# Peg3 Paternally-expressed gene 3 protein in Mus musculus

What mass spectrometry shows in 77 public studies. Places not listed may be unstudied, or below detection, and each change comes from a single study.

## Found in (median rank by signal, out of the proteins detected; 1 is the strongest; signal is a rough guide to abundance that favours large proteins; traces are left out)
- primary myoblasts; #1000 of 5000 (2 studies, 820 to 1200)
- C2C12 myotubes; #1200 of 5300 (2 studies, 550 to 1800)
- pancreatic epithelial cells; #1200 of 5400 (1 study)
- MIN6 cells; #1400 of 5600 (2 studies, 500 to 2300)
- kidney medullary cells; #1300 of 4200 (1 study)
- nucleus pulposus; #1400 of 4300 (1 study)
- AML12 cells; #1500 of 4100 (3 studies, 700 to 2300)
- somites; #2300 of 7500 (1 study)
- Neuro-2a cells; #2300 of 6900 (3 studies, 2200 to 2500)
- muscle stem cells; #2100 of 5900 (2 studies, 920 to 3300)
- pancreatic islets; #2100 of 5900 (5 studies, 1700 to 2300)
- subcutaneous adipose tissue; #2600 of 8700 (1 study)
- gastruloids; #2100 of 5500 (1 study)
- renal proximal tubule cells; #1300 of 2000 (1 study)
- visceral adipose tissue; #2800 of 8700 (1 study)
- embryo; #2300 of 5700 (1 study)
- mIMCD3 cells; #2300 of 5400 (1 study)
- lung tumor; #2500 of 4400 (1 study)
- embryo head; #3300 of 7400 (1 study)
- testis; #3800 of 9600 (2 studies, 3500 to 4100)
- embryonic fibroblasts; #3200 of 6800 (4 studies, 1600 to 3800)
- head; #3000 of 5800 (1 study)
- anterior presomitic mesoderm; #3600 of 7500 (1 study)
- C2C12 cells; #3300 of 6100 (2 studies, 3100 to 3600)
- cortical GFP-negative cells; #2900 of 4700 (1 study)
- podocytes; #3800 of 7400 (1 study)
- hippocampus; #3700 of 6900 (4 studies, 3600 to 4300)
- embryonic stem cells; #3300 of 5600 (10 studies, middle half 2800 to 4200)
- cortical neurons; #4200 of 8600 (1 study)
- striatum; #3900 of 7200 (2 studies)
- pluripotent stem cells; #3900 of 7000 (1 study)
- brown adipose tissue; #4500 of 7900 (1 study)
- posterior presomitic mesoderm; #4500 of 7400 (1 study)
- cerebral cortex; #4500 of 7200 (3 studies, 3800 to 6000)
- brain; #4700 of 7600 (5 studies, 1600 to 5700)
- skeletal muscle; #4900 of 7500 (2 studies, 3800 to 6000)
- hippocampal neurons; #5100 of 8000 (1 study)
- thalamus; #5800 of 8800 (1 study)

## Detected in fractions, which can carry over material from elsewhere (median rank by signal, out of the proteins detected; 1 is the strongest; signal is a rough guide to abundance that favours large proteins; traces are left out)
- early differentiated embryonic stem cells, chromatin; #350 of 4200 (1 study)
- embryonic stem cells, mitotic chromosomes; #360 of 3100 (1 study)
- epiblast stem cells, chromatin; #630 of 4000 (1 study)
- C2C12 cells, nucleus; #870 of 5800 (1 study)
- embryonic stem cells, chromatin; #2000 of 7900 (1 study)

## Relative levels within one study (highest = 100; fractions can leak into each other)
- hippocampus 100, cerebellum 99, cerebral cortex 28
- somites 100, anterior presomitic mesoderm 41, posterior presomitic mesoderm 14

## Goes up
- 24 h of epiblast-like cell induction vs untreated [mouse embryonic stem cells (E14TG2a) differentiated towards epiblast-like cells]: 2.7-fold (n=4)
- 48 h of epiblast-like cell induction vs untreated [mouse embryonic stem cells (E14TG2a) differentiated towards epiblast-like cells]: 6.2-fold (n=4)
- 72 h of epiblast-like cell induction vs untreated [mouse embryonic stem cells (E14TG2a) differentiated towards epiblast-like cells]: 2.3-fold (n=4)
- serum/LIF steady state vs 2iL ground state [mouse E14Tg2a embryonic stem cells]: 3.1-fold (n=3)
- epiblast-like stem cells (72 h) vs 2iL ground state [mouse E14Tg2a embryonic stem cells]: 4.8-fold (n=3)
- 2iL to serum/LIF for 3 days vs 2iL [mouse E14Tg2a embryonic stem cells]: 17-fold (n=3)
- 2iL to serum/LIF for 7 days vs 2iL [mouse E14Tg2a embryonic stem cells]: 6.4-fold (n=3); this study has 2 more such comparisons
- XO vs XX wild type [female 1.8 XX mouse embryonic stem cells]: 1.9-fold (n=6)
- 72 h vs 0 h [mouse embryonic stem cell-derived gastruloids]: 2.2-fold (n=3)
- 96 h vs 0 h [mouse embryonic stem cell-derived gastruloids]: 16-fold (n=3)
- 120 h vs 0 h [mouse embryonic stem cell-derived gastruloids]: 6.4-fold (n=3)
- anti-THSD7A IgG vs control IgG, in wild-type mice [isolated glomeruli of mice]: 1.5-fold (n=7)

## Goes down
- NMDA-induced chemical LTD vs untreated [primary cortical neurons cultured from E16.5 C57BL/6 mouse embryos]: 1.4-fold (n=4)
- day 3 vs day 0 of reprogramming, wild-type [mouse embryonic fibroblasts and early iPSC colonies during reprogramming with Yamanaka factors]: 2.4-fold (n=3)
- day 3 vs day 0 of reprogramming, CYLD-deficient [mouse embryonic fibroblasts and early iPSC colonies during reprogramming with Yamanaka factors]: 2.9-fold (n=3)
- 2i + LIF medium vs serum + LIF medium [46C mouse embryonic stem cells]: 1.6-fold (n=2)
- Foxn1 overexpression vs GFP control, both in hypoxia [cultured mouse keratinocytes co-cultured with dermal fibroblasts]: 2.4-fold
- 4 weeks vs 1 week of age [kidney of C57BL/6J mice]: 2.3-fold (n=10)
- ERK inhibitor (24 h) vs DMSO [primary myoblasts isolated from mouse gastrocnemius muscle and expanded in culture]: 2.5-fold (n=3)
- 14-week-old vs 4-week-old females [sciatic nerve of C57BL/6J mice]: quantified only in female 4 wk (n=3)

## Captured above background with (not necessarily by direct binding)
- KLF5 antibody pull-down vs IgG control [anti-KLF5 and control IgG immunoprecipitations from mouse trophoblast stem cells]: 9.5-fold (n=3)

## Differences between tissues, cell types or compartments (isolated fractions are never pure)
- RFP-positive vs reporter-negative cells [FACS-sorted cells from mouse embryonic stem cell-derived gastruloids]: 2.1-fold higher (n=3)
- somites vs anterior PSM [Mus musculus]: 2.6-fold higher (n=3)

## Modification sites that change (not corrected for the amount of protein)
- S14 phosphorylation (Q3URU2): dexamethasone vs untreated, both insulin-stimulated [mouse 3T3-L1 adipocytes differentiated in culture]: 2.1-fold higher (n=4)
- S14 phosphorylation (Q3URU2): dexamethasone vs untreated, both unstimulated [mouse 3T3-L1 adipocytes differentiated in culture]: 2.4-fold higher (n=4)
- S14 phosphorylation (Q3URU2): apoE4 vs apoE3 expression [isogenic mouse Neuro-2a cells expressing human apoE]: 3.7-fold lower (n=3)
- T25 phosphorylation (Q3URU2): dexamethasone vs untreated, both insulin-stimulated [mouse 3T3-L1 adipocytes differentiated in culture]: 2.6-fold higher (n=4)
- T25 phosphorylation (Q3URU2): dexamethasone vs untreated, both unstimulated [mouse 3T3-L1 adipocytes differentiated in culture]: 2.9-fold higher (n=4)